**Vimentin (Vim) in Mus musculus (entries 1 to 285 of 857)**

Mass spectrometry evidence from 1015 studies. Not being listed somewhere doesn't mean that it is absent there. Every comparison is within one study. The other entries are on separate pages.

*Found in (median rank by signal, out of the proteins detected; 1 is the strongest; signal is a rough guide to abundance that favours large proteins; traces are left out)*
  nucleus pulposus | no. 1 of 4300 (1 study)
  CLU177 cells | no. 1 of 4100 (1 study)
  induced regulatory T cells | no. 1 of 3800 (1 study)
  NCU10K cells | no. 1 of 3600 (1 study)
  peripheral nerve | no. 1 of 2900 (1 study)
  lymph node fibroblastic reticular cells | no. 1 of 2800 (1 study)
  muscle satellite cells | no. 1 of 2700 (1 study)
  E0771 cells | no. 2 of 6000 (1 study)
  pericytes | no. 2 of 5000 (1 study)
  C2C12 cells | no. 2 of 4900 (3 studies, 1 to 4)
  glomeruli | no. 3 of 9700 (1 study)
  NIH-3T3 cells | no. 2 of 4300 (9 studies, middle half 2 to 9)
  fibroblasts | no. 2 of 6400 (2 studies, 2 to 3)
  Renca cells | no. 1 of 920 (1 study)
  podocytes | no. 2 of 5500 (2 studies, 2 to 3)
  osteoclasts | no. 2 of 3400 (1 study)
  gonadal white adipocytes | no. 3 of 7600 (1 study)
  primary myoblasts | no. 2 of 5000 (2 studies, 1 to 4)
  LLC cells | no. 3 of 5500 (1 study)
  spinal cord neural stem cells | no. 3 of 5400 (1 study)
  spinal cord stem cell cultures | no. 3 of 4900 (1 study)
  renal proximal tubule cells | no. 2 of 2000 (1 study)
  TtT/GF cells | no. 2 of 2000 (1 study)
  lung tumor-derived cells | no. 2 of 1800 (1 study)
  alveolar macrophages | no. 3 of 4000 (1 study)
  reprogrammed hepatocytes | no. 3 of 3800 (1 study)
  tenocytes | no. 4 of 6200 (1 study)
  suprachiasmatic nucleus | no. 2 of 1500 (1 study)
  calvarial osteoblasts | no. 4 of 4800 (1 study)
  B16-F10 cells | no. 5 of 7400 (1 study)
  peritoneal mast cells | no. 4 of 4700 (1 study)
  bone marrow-derived dendritic cells (Mus musculus with Murine coronavirus) | no. 3 of 2600 (1 study)
  cytotoxic T cells | no. 5 of 6600 (5 studies, 3 to 8)
  gonadal adipose tissue | no. 5 of 6400 (1 study)
  Pfa1 cells | no. 4 of 4100 (1 study)
  pulmonary artery smooth muscle cells | no. 3 of 2200 (1 study)
  cardiac endothelial cells | no. 3 of 2100 (1 study)
  cortico-hippocampal neurons | no. 4 of 3800 (1 study)
  macrophages | no. 5 of 5500 (2 studies, 4 to 6)
  skin fibroblasts | no. 5 of 5400 (1 study)
  Y1 cells | no. 4 of 3400 (1 study)
  Hoxb8-derived macrophages | no. 5 of 5100 (2 studies, 2 to 8)
  MEF cells | no. 5 of 5100 (1 study)
  ML-1 cells | no. 6 of 7000 (1 study)
  embryonic fibroblasts | no. 5 of 4800 (26 studies, middle half 4 to 8)
  γδT17 cells | no. 6 of 6100 (1 study)
  AML cells | no. 6 of 5600 (1 study)
  KP-1 cells | no. 5 of 3600 (1 study)
  cortical cultures | no. 4 of 2700 (2 studies, 3 to 6)
  sciatic nerve | no. 6 of 5500 (6 studies, 3 to 19)
  granulosa cells | no. 5 of 3200 (1 study)
  cortical astrocytes | no. 6 of 3900 (2 studies, 3 to 8)
  dorsal root ganglion | no. 8 of 7900 (3 studies, 7 to 39)
  MC3T3 cells | no. 2 of 480 (1 study)
  RIL-175 cells | no. 4 of 1900 (1 study)
  bone marrow-derived dendritic cells | no. 5 of 2900 (2 studies, 2 to 8)
  T-cell blasts | no. 6 of 4100 (1 study)
  bone marrow monocytes | no. 6 of 4100 (1 study)
  cortical cultures (Mus musculus with Human alphaherpesvirus 1) | no. 6 of 4100 (1 study)
  visceral adipose tissue | no. 8 of 6300 (2 studies, 7 to 8)
  C2C12 myotubes | no. 6 of 3800 (3 studies, 1 to 27)
  MutuDC cells | no. 8 of 6400 (1 study)
  bone marrow-derived macrophages | no. 6 of 3600 (13 studies, middle half 4 to 8)
  cardiac outflow tract | no. 8 of 6200 (1 study)
  peritoneal exudate cells | no. 7 of 4700 (1 study)
  aorta | no. 6 of 2800 (6 studies, 2 to 10)
  bone marrow inflammatory monocytes | no. 9 of 6700 (1 study)
  dorsal root ganglion macrophages | no. 5 of 1900 (1 study)
  forepaw | no. 7 of 3500 (1 study)
  thoracic aorta | no. 8 of 4400 (2 studies, 3 to 13)
  lung adenocarcinoma cells | no. 9 of 5500 (1 study)
  neural progenitor cells | no. 6 of 2400 (3 studies, 6 to 500)
  neocortex | no. 9 of 5100 (1 study)
  circle of Willis | no. 8 of 4000 (1 study)
  BV-2 cells | no. 10 of 6000 (5 studies, 1 to 31)
  epididymal white adipose tissue | no. 9 of 4800 (5 studies, 3 to 43)
  IMG microglial cells | no. 12 of 7700 (2 studies, 11 to 12)
  muscle stem cells | no. 10 of 5900 (2 studies, 3 to 17)
  immortalized bone marrow-derived macrophages | no. 9 of 4400 (5 studies, 8 to 82)
  naive CD4+ T cells | no. 8 of 3500 (4 studies, 3 to 18)
  kidney glomerulus | no. 13 of 8800 (1 study)
  subcutaneous adipose tissue | no. 11 of 6200 (2 studies, 7 to 15)
  spinal cord macrophages | no. 13 of 8400 (1 study)
  hippocampal slice culture | no. 6 of 1800 (1 study)
  C2C12 myoblasts | no. 6 of 1700 (1 study)
  aortic arch | no. 6 of 1700 (3 studies, 2 to 7)
  3T3-L1 adipocytes | no. 8 of 3000 (1 study)
  cancer-associated fibroblasts | no. 11 of 5500 (1 study)
  abscess interface (Mus musculus with Staphylococcus aureus) | no. 7 of 2200 (1 study)
  aortic root | no. 8 of 2400 (1 study)
  pancreatic cancer cells | no. 14 of 7100 (1 study)
  kidney abscess (Mus musculus with Staphylococcus aureus) | no. 8 of 2100 (1 study)
  hippocampal neurons | no. 15 of 7300 (2 studies, 7 to 23)
  periodontal ligament | no. 4 of 500 (1 study)
  paw skin | no. 15 of 6900 (2 studies, 11 to 19)
  Pfa1 embryonic fibroblasts | no. 8 of 1900 (1 study)
  activated CD4+ T cells | no. 12 of 4600 (2 studies, 6 to 19)
  RAW264.7 cells (Mus musculus with Streptococcus suis) | no. 10 of 2800 (1 study)
  RAW264.7 cells | no. 12 of 3800 (6 studies, 1 to 30)
  trachea | no. 7 of 1300 (1 study)
  mast cells | no. 16 of 6600 (1 study)
  brain endothelial cells | no. 11 of 3100 (7 studies, 7 to 22)
  lung endothelial cells | no. 6 of 900 (1 study)
  liver endothelial cells | no. 13 of 4100 (1 study)
  tendon | no. 10 of 2300 (3 studies, 4 to 37)
  cecum | no. 14 of 4200 (1 study)
  bone marrow-derived macrophages (Mus musculus with Mycobacterium avium) | no. 10 of 2100 (1 study)
  CD4+ T cells | no. 17 of 6100 (9 studies, middle half 12 to 23)
  iKras PDAC cells | no. 16 of 5100 (1 study)
  lung | no. 16 of 5000 (22 studies, middle half 10 to 26)
  hepatoma cells | no. 22 of 8600 (1 study)
  cultured microglia | no. 20 of 7000 (1 study)
  lung tumor | no. 17 of 5000 (2 studies, 16 to 18)
  B16 cells | no. 18 of 5600 (1 study)
  hepatocellular carcinoma tumor | no. 8 of 1100 (1 study)
  spleen T cells | no. 14 of 3300 (1 study)
  pancreatic ductal adenocarcinoma xenograft (Homo sapiens with Mus musculus) | no. 13 of 2800 (1 study)
  glomerulus | no. 16 of 4200 (5 studies, 8 to 220)
  naive CD8+ T cells | no. 17 of 4700 (2 studies, 16 to 18)
  lung fibroblasts | no. 21 of 7100 (1 study)
  back skin | no. 15 of 3600 (1 study)
  cerebral microvessels | no. 13 of 2300 (1 study)
  immortalized macrophages | no. 16 of 3400 (2 studies, 6 to 26)
  embryo head | no. 24 of 7400 (1 study)
  subcutaneous white adipose tissue | no. 22 of 6100 (3 studies, 9 to 25)
  CD8+ T cells | no. 23 of 6500 (15 studies, middle half 14 to 79)
  Neuro-2a cells | no. 17 of 3500 (3 studies, 6 to 19)
  tail tendon | no. 14 of 2300 (1 study)
  lens | no. 16 of 3100 (2 studies, 14 to 19)
  ovary | no. 25 of 6900 (2 studies, 5 to 45)
  natural killer cells | no. 20 of 4600 (2 studies, 9 to 32)
  superior mesenteric artery | no. 15 of 2400 (1 study)
  forearm bone | no. 25 of 6400 (1 study)
  peritoneal macrophages | no. 26 of 6800 (1 study)
  large intestine | no. 27 of 7300 (1 study)
  pelvis | no. 25 of 6100 (1 study)
  mesangial cells | no. 19 of 3500 (1 study)
  pancreatic epithelial cells | no. 24 of 5400 (1 study)
  blood basophils | no. 20 of 3700 (1 study)
  mIMCD-3 cells | no. 24 of 5100 (2 studies, 5 to 42)
  hematopoietic stem cells | no. 13 of 1500 (3 studies, 11 to 17)
  neural stem cells | no. 20 of 3600 (4 studies, 2 to 380)
  small mesenteric artery | no. 11 of 1100 (1 study)
  middle cerebral artery | no. 11 of 1100 (1 study)
  activated T cells | no. 16 of 2300 (1 study)
  J774A.1 cells | no. 19 of 3200 (2 studies, 8 to 30)
  astrocytes | no. 28 of 6800 (2 studies, 3 to 53)
  skin | no. 18 of 2600 (4 studies, 4 to 27)
  sublingual gland | no. 23 of 3900 (1 study)
  cortical projection neurons | no. 14 of 1400 (1 study)
  liver sinusoidal endothelial cells | no. 30 of 6500 (1 study)
  spleen | no. 29 of 6100 (13 studies, middle half 21 to 51)
  humerus | no. 6 of 240 (1 study)
  spleen B cells | no. 30 of 5900 (2 studies, 19 to 40)
  bone marrow neutrophils | no. 24 of 3700 (4 studies, 21 to 29)
  splenic CD4+ T cells | no. 16 of 1700 (1 study)
  right atrium | no. 29 of 5500 (2 studies, 20 to 38)
  neural retina | no. 31 of 6200 (2 studies, 17 to 45)
  stomach | no. 36 of 7700 (3 studies, 17 to 68)
  N9 microglia | no. 33 of 6300 (1 study)
  intestinal dendritic cells | no. 10 of 580 (1 study)
  lens fiber cells | no. 20 of 2300 (1 study)
  T cells | no. 30 of 5100 (4 studies, 15 to 57)
  colon | no. 25 of 3300 (12 studies, middle half 17 to 31)
  preosteoclasts | no. 33 of 5600 (1 study)
  testis | no. 33 of 5500 (8 studies, middle half 28 to 60)
  lung neutrophils | no. 28 of 4000 (2 studies, 21 to 36)
  ear dermis | no. 20 of 2000 (1 study)
  distal colon | no. 35 of 6000 (1 study)
  carotid artery | no. 8 of 300 (1 study)
  Hoxb8-derived neutrophils | no. 29 of 3900 (1 study)
  left atrium | no. 34 of 5300 (2 studies, 21 to 47)
  adipose tissue | no. 38 of 6500 (1 study)
  monocytic MDSCs | no. 21 of 1900 (1 study)
  Th17 cells | no. 34 of 4600 (2 studies, 13 to 54)
  J774A.1 macrophages | no. 5 of 98 (1 study)
  cecal submucosal edema | no. 23 of 2100 (1 study)
  seminal vesicle | no. 12 of 560 (1 study)
  thymus | no. 46 of 7900 (2 studies, 34 to 58)
  preMegE bone marrow progenitors | no. 34 of 4200 (1 study)
  Ba/F3 cells | no. 37 of 4900 (3 studies, 37 to 45)
  cortical neurons (Mus musculus with West Nile virus) | no. 37 of 4800 (1 study)
  proximal colon | no. 41 of 5900 (1 study)
  Th2 cells | no. 46 of 7200 (2 studies, 1 to 90)
  Hoxb8-FL cells | no. 28 of 2600 (1 study)
  cochlea | no. 20 of 1300 (1 study)
  liver-recruited macrophages | no. 38 of 4600 (1 study)
  diaphragm | no. 44 of 6100 (1 study)
  lineage-negative bone marrow cells | no. 36 of 4000 (1 study)
  alveolar type 2 cells | no. 35 of 3700 (1 study)
  intestinal smooth muscle | no. 18 of 960 (1 study)
  bone marrow myeloid cells | no. 10 of 300 (1 study)
  colon (Mus musculus with Citrobacter rodentium) | no. 40 of 4700 (1 study)
  flexor digitorum brevis muscle | no. 24 of 1700 (1 study)
  myeloid-derived suppressor cells | no. 11 of 340 (1 study)
  somites | no. 52 of 7500 (1 study)
  fetal liver HSPCs | no. 37 of 3800 (1 study)
  Hoxb8 progenitor cells | no. 42 of 4800 (1 study)
  femur | no. 38 of 3700 (2 studies, 22 to 54)
  blood myeloid cells | no. 49 of 6000 (1 study)
  blood progenitor cells | no. 58 of 8300 (1 study)
  mixed forebrain culture | no. 39 of 3300 (1 study)
  glomerular endothelial cells | no. 43 of 4000 (1 study)
  AML12 cells | no. 44 of 4100 (3 studies, 18 to 770)
  GT1-7 cells | no. 42 of 3700 (1 study)
  posterior presomitic mesoderm | no. 60 of 7400 (1 study)
  BMA3.1A7 cells | no. 52 of 5500 (1 study)
  skeletal muscle endothelial cells | no. 20 of 810 (1 study)
  anterior presomitic mesoderm | no. 62 of 7500 (1 study)
  J774A.1 cells (Mus musculus with Mycobacterium smegmatis) | no. 15 of 430 (1 study)
  olfactory bulb | no. 44 of 3600 (3 studies, 20 to 280)
  heart endothelial cells | no. 21 of 820 (1 study)
  ileum (Mus musculus with Schistosoma mansoni) | no. 24 of 1100 (1 study)
  intestine | no. 57 of 6000 (4 studies, 27 to 230)
  head | no. 56 of 5800 (1 study)
  retina | no. 42 of 3000 (16 studies, middle half 22 to 74)
  kidney cortex | no. 34 of 1800 (1 study)
  bone marrow pro/pre-B cells | no. 53 of 4200 (1 study)
  ileum | no. 33 of 1600 (3 studies, 30 to 43)
  calvaria | no. 57 of 4600 (1 study)
  cortical neurons | no. 60 of 4900 (9 studies, middle half 32 to 170)
  LSK hematopoietic stem and progenitor cells | no. 34 of 1500 (1 study)
  brown adipose tissue | no. 55 of 3800 (12 studies, middle half 40 to 83)
  embryonic cerebral cortex | no. 74 of 6200 (2 studies, 15 to 130)
  prostate | no. 54 of 3100 (2 studies, 43 to 65)
  intestinal villus | no. 33 of 1000 (1 study)
  small intestine | no. 82 of 6000 (2 studies, 35 to 130)
  jejunum | no. 72 of 4500 (4 studies, 20 to 490)
  kidney (Mus musculus with Mouse kidney parvovirus) | no. 49 of 2100 (1 study)
  intestinal crypt (Paneth cell-enriched) | no. 36 of 1000 (1 study)
  gonadal white adipose tissue | no. 37 of 1000 (1 study)
  activated splenocytes | no. 83 of 5000 (1 study)
  neuroblastoma tumor | no. 110 of 8200 (2 studies, 60 to 150)
  cornea (Mus musculus with Homo sapiens) | no. 36 of 830 (1 study)
  B cells | no. 98 of 6000 (3 studies, 19 to 650)
  skeletal muscle fibers | no. 49 of 1500 (3 studies, 20 to 410)
  lymph node T cells | no. 110 of 7000 (1 study)
  bEnd.3 cells | no. 98 of 5300 (2 studies, 14 to 180)
  intestinal crypts | no. 86 of 3800 (2 studies, 78 to 93)
  embryonic heart ventricle | no. 32 of 500 (1 study)
  activated B cells | no. 130 of 7800 (2 studies, 100 to 150)
  submandibular gland | no. 90 of 3900 (1 study)
  PMJ2-R cells | no. 30 of 370 (1 study)
  bone marrow stromal cells | no. 45 of 800 (1 study)
  right ventricle | no. 110 of 4800 (4 studies, 64 to 140)
  cornea | no. 52 of 1000 (2 studies, 50 to 55)
  bone marrow | no. 120 of 4400 (4 studies, 18 to 140)
  spinal cord | no. 100 of 3300 (6 studies, 62 to 150)
  cerebellum | no. 110 of 3400 (13 studies, middle half 82 to 150)
  quadriceps muscle | no. 100 of 3100 (3 studies, 86 to 600)
  hematopoietic progenitor cells | no. 160 of 6600 (1 study)
  preCFU-E bone marrow progenitors | no. 130 of 4400 (1 study)
  kidney medullary cells | no. 120 of 4200 (1 study)
  synovial fluid | no. 88 of 2000 (1 study)
  pre-B cells | no. 110 of 3000 (2 studies, 81 to 140)
  skeletal muscle | no. 110 of 2800 (17 studies, middle half 94 to 180)
  pluripotent stem cells | no. 170 of 7000 (1 study)
  left ventricle | no. 150 of 4700 (6 studies, 70 to 230)
  muscle | no. 130 of 3500 (3 studies, 69 to 400)
  MH22a cells | no. 180 of 6300 (1 study)
  heart left ventricle | no. 110 of 2500 (8 studies, middle half 73 to 170)
  bronchoalveolar lavage fluid | no. 100 of 1900 (2 studies, 58 to 140)
  heart | no. 140 of 3300 (40 studies, middle half 94 to 220)
  leukemia stem cells | no. 190 of 6100 (2 studies, 130 to 260)
  soleus muscle | no. 130 of 2700 (7 studies, 85 to 580)
  splenic red pulp macrophages | no. 210 of 6400 (1 study)
  cortical GFP-negative cells | no. 170 of 3900 (2 studies, 67 to 280)
  small cell lung cancer cells | no. 210 of 5700 (1 study)
  extensor digitorum longus muscle | no. 120 of 1600 (1 study)
  muscle-tendon junction | no. 180 of 3400 (1 study)
  gastruloids | no. 220 of 5000 (1 study)
  triceps brachii muscle | no. 150 of 2000 (1 study)
  embryonic stem cells | no. 240 of 5000 (25 studies, middle half 130 to 390)
  kidney | no. 240 of 5100 (26 studies, middle half 170 to 340)
  inhibitory forebrain neurons | no. 230 of 3800 (1 study)
  marginal zone B cells | no. 270 of 4900 (1 study)
  splenic marginal zone B cells | no. 270 of 4900 (1 study)
  pancreas | no. 240 of 4000 (4 studies, 22 to 590)
  gastrocnemius muscle | no. 170 of 1800 (7 studies, 63 to 340)
  microglia | no. 290 of 5200 (9 studies, middle half 72 to 490)
  plantaris muscle | no. 70 of 300 (1 study)
  spermatogonia | no. 280 of 4600 (1 study)
  brainstem | no. 290 of 5000 (2 studies, 180 to 410)
  tibialis anterior muscle | no. 180 of 1900 (4 studies, 91 to 290)
  primary neurons | no. 310 of 5000 (2 studies, 7 to 620)